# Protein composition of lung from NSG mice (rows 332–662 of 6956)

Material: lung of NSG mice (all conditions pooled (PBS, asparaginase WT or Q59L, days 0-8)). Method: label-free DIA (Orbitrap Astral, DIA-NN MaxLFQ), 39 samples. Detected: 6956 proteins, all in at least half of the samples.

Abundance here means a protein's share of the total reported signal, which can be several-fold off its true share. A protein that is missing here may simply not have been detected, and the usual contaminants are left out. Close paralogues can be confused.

Arpc5: 470 ppm; Ddx3y: 470 ppm; Capns1: 470 ppm; Rps2: 470 ppm; Rpl23a: 460 ppm; Fbln5: 460 ppm; Lama5: 460 ppm; Blvrb: 460 ppm; Por: 460 ppm; Uqcrc1: 460 ppm; Psme1: 460 ppm; Ezr: 460 ppm; Aco2: 450 ppm; Ddt: 450 ppm; Arpc2: 450 ppm; Rps14: 450 ppm; Emilin1: 450 ppm; Septin11: 450 ppm; Kpnb1: 450 ppm; Tpm2: 450 ppm; Acat1: 440 ppm; Macf1: 440 ppm.
Ogdh: 440 ppm; Ncl: 440 ppm; Ddx17: 430 ppm; Lin7c: 430 ppm; Ube2n: 430 ppm; Lamb3: 430 ppm; H2-L: 430 ppm; Xdh: 430 ppm; Tspan8: 430 ppm; Septin7: 430 ppm; Clic4: 430 ppm; Hadhb: 430 ppm; Akr1a1: 420 ppm; Pdia4: 420 ppm; Rps9: 420 ppm; Acadm: 420 ppm; Rps13: 420 ppm; Oat: 420 ppm; Atp5f1c: 420 ppm; Fhl1: 420 ppm; Ywhaq: 410 ppm; Anp32a: 410 ppm.
Ap2a1: 410 ppm; Serpinb9: 410 ppm; Coro1c: 410 ppm; Serpinh1: 410 ppm; Stx7: 410 ppm; Lta4h: 410 ppm; Col3a1: 410 ppm; Lama3: 410 ppm; Ap1b1: 410 ppm; Cox7a2: 410 ppm; Ap2a2: 410 ppm; Ptgs1: 410 ppm; Fus: 400 ppm; Rnh1: 400 ppm; Rplp0: 400 ppm; Pea15: 400 ppm; Tgfb1i1: 400 ppm; Ahsg: 400 ppm; Sfpq: 400 ppm; Atp6v1e1: 400 ppm; Cald1: 400 ppm; Slco2a1: 400 ppm.
Ndufa4: 400 ppm; Usp5: 390 ppm; Rpl13: 390 ppm; Coro1a: 390 ppm; Anxa7: 390 ppm; Psmb1: 390 ppm; Rps16: 390 ppm; Pcbp1: 390 ppm; Hspa9: 390 ppm; Calcrl: 390 ppm; Rpl9: 390 ppm; Cand1: 390 ppm; Acadl: 390 ppm; Slc39a11: 390 ppm; Ube2v2: 390 ppm; Niban2: 390 ppm; Stip1: 390 ppm; Gstk1: 390 ppm; Pcbp2: 380 ppm; Myof: 380 ppm; Impa1: 380 ppm; Vamp8: 380 ppm.
Rpl8: 380 ppm; Rps6: 380 ppm; Hnrnpl: 380 ppm; Enpep: 380 ppm; Sh3bgrl: 380 ppm; Hnrnph1: 370 ppm; Hibadh: 370 ppm; Pdia6: 370 ppm; Pdhb: 370 ppm; Vps35: 370 ppm; Atox1: 370 ppm; Cp: 370 ppm; Rpn1: 370 ppm; Rps21: 370 ppm; Sqor: 370 ppm; Lamb1: 370 ppm; Ppp1cb: 370 ppm; Nans: 370 ppm; Pon1: 370 ppm; Rpl7a: 370 ppm; Hp1bp3: 370 ppm; Gna13: 360 ppm.
Rab14: 360 ppm; Rala: 360 ppm; Ctnnd1: 360 ppm; Scp2: 360 ppm; F2: 360 ppm; Ptbp1: 360 ppm; Kras: 360 ppm; Cotl1: 360 ppm; Tmpo: 360 ppm; Rpn2: 360 ppm; Fbn1: 360 ppm; Gstt3: 360 ppm; Phb1: 360 ppm; Pon3: 350 ppm; Decr1: 350 ppm; Eci1: 350 ppm; Cttn: 350 ppm; Ahcy: 350 ppm; Vdac2: 350 ppm; Tufm: 350 ppm; Thbs1: 350 ppm; Apoa2: 350 ppm.
Apoe: 350 ppm; Acaa1a: 350 ppm; Ddx5: 350 ppm; Rpl12: 350 ppm; Arl8b: 350 ppm; Ugt1a6: 350 ppm; Txnl1: 350 ppm; Rab5c: 340 ppm; Hsd17b11: 340 ppm; Arhgap1: 340 ppm; Psmb7: 340 ppm; Ppp2cb: 340 ppm; Rpl7: 340 ppm; Ppl: 340 ppm; Psmb6: 340 ppm; Rps7: 340 ppm; Itga1: 340 ppm; Lamc2: 340 ppm; Gnai2: 340 ppm; Tpt1: 340 ppm; Rpl3: 340 ppm; Plvap: 340 ppm.
Aldh1a7: 330 ppm; Hnrnpa0: 330 ppm; Set: 330 ppm; Slc25a11: 330 ppm; Clu: 330 ppm; Pacsin2: 330 ppm; Parva: 330 ppm; Copa: 330 ppm; Znf574: 330 ppm; Gnas: 330 ppm; Lmnb2: 330 ppm; Rab2a: 330 ppm; Sars1: 330 ppm; Rps4x: 330 ppm; Tppp3: 330 ppm; Ube2l3: 330 ppm; Atp6v1a: 330 ppm; Acly: 330 ppm; Hnrnpc: 330 ppm; Hspa4: 320 ppm; Fh: 320 ppm; Dld: 320 ppm.
Sdhb: 320 ppm; Tmem43: 320 ppm; Actr1a: 320 ppm; Uqcrc2: 320 ppm; Dnm2: 320 ppm; Pdha1: 320 ppm; Acot7: 320 ppm; Snx2: 320 ppm; Pygb: 320 ppm; Plg: 320 ppm; Prep: 320 ppm; Copb1: 320 ppm; Gdi1: 320 ppm; Sacm1l: 320 ppm; Ewsr1: 320 ppm; Pnp: 320 ppm; Upk3b: 320 ppm; Esd: 320 ppm; Flnb: 320 ppm; Vdac1: 320 ppm; Ap2m1: 320 ppm; Phb2: 320 ppm.
Hk1: 310 ppm; Fbl: 310 ppm; Akr1c14: 310 ppm; Rbm3: 310 ppm; Got2: 310 ppm; Cnn2: 310 ppm; Rasip1: 310 ppm; Ddx39b: 310 ppm; Cbr1: 310 ppm; Snrnp70: 310 ppm; Glod4: 310 ppm; Cpne3: 310 ppm; Psma1: 310 ppm; Hspa12b: 310 ppm; Fn1: 310 ppm; Rpl10a: 310 ppm; Nme2: 300 ppm; Gna11: 300 ppm; Rpl4: 300 ppm; Acp1: 300 ppm; Gstt1: 300 ppm; Jup: 300 ppm.
Pgm5: 300 ppm; Psma5: 300 ppm; Capzb: 300 ppm; Bcap31: 300 ppm; Ptgis: 300 ppm; Vwf: 300 ppm; Serpinb6b: 300 ppm; Rpl35a: 300 ppm; F11r: 300 ppm; Arl1: 300 ppm; Cct8: 300 ppm; Hsd17b4: 300 ppm; Arpc1b: 300 ppm; Cct6a: 300 ppm; Rpl36: 290 ppm; Akap5: 290 ppm; Rpl24: 290 ppm; Sntb2: 290 ppm; Cct3: 290 ppm; Cct7: 290 ppm; Immt: 290 ppm; Myh4: 290 ppm.
Pgrmc1: 290 ppm; Trim28: 290 ppm; Epb41: 290 ppm; Psma6: 290 ppm; Tardbp: 290 ppm; Azgp1: 290 ppm; Vapa: 280 ppm; Ptpa: 280 ppm; Hnrnpf: 280 ppm; Mprip: 280 ppm; Pdlim2: 280 ppm; Esyt1: 280 ppm; Rpl28: 280 ppm; Psma3: 280 ppm; Tpp1: 280 ppm; Carhsp1: 280 ppm; Cycs: 280 ppm; G6pdx: 280 ppm; Capza1: 280 ppm; Spta1: 280 ppm; Nap1l1: 280 ppm; Rpl27: 280 ppm.
Itga3: 280 ppm; Esam: 280 ppm; Atic: 280 ppm; Ank1: 280 ppm; Dpysl3: 280 ppm; Maoa: 280 ppm; Hsd11b1: 280 ppm; Sod1: 280 ppm; Ap1m1: 280 ppm; Arf4: 280 ppm; Mvp: 280 ppm; Dlat: 280 ppm; Tjp2: 280 ppm; Aldh9a1: 280 ppm; Ctsb: 280 ppm; Aldh3a2: 270 ppm; Rpsa: 270 ppm; Sfxn3: 270 ppm; Sorbs3: 270 ppm; Ganab: 270 ppm; Cdh5: 270 ppm; Cct4: 270 ppm.
Nt5c: 270 ppm; Tnnt3: 270 ppm; Utrn: 270 ppm; Nono: 270 ppm; Rtl1: 270 ppm; Pdlim1: 270 ppm; Ddost: 270 ppm; Rtn4: 270 ppm; Sptb: 270 ppm; Myl4: 270 ppm; Krt18: 270 ppm; Fkbp2: 270 ppm; Cdipt: 270 ppm; Ssr1: 270 ppm; Cox5a: 270 ppm; Pa2g4: 270 ppm; Capn2: 270 ppm; H2-K1: 270 ppm; Psmb4: 270 ppm; Rpl15: 270 ppm; Itih4: 270 ppm; Septin8: 270 ppm.
Fgf1: 270 ppm; Atp5f1d: 270 ppm; Bphl: 260 ppm; Rpl21: 260 ppm; Rpl5: 260 ppm; Gnaq: 260 ppm; Podxl: 260 ppm; Wars1: 260 ppm; Serpinc1: 260 ppm; Gclc: 260 ppm; Pafah1b2: 260 ppm; Acot2: 260 ppm; Slc25a1: 260 ppm; Arhgdib: 260 ppm; Hdgf: 260 ppm; Cntnap4: 260 ppm; Nsf: 260 ppm; Ndufs3: 260 ppm; Gc: 260 ppm; Kank2: 260 ppm; Bpgm: 260 ppm; Snd1: 260 ppm.
Serpinb1a: 260 ppm.